Title: A0A2K5U351, AAA+ ATPase domain-containing protein, Macaca fascicularis

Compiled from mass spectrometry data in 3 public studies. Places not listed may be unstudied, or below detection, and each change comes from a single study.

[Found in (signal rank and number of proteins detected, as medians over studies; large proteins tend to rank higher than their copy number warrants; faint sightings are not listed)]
- liver: rank 1300 of 4300 (1 study)
- cerebral cortex: rank 1700 of 5300 (1 study)
- spinal cord: rank 2200 of 5200 (1 study)

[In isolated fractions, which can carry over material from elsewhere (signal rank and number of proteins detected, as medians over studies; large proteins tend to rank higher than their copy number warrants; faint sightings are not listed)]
- cerebral cortex, synaptosomes: rank 2000 of 7900 (1 study)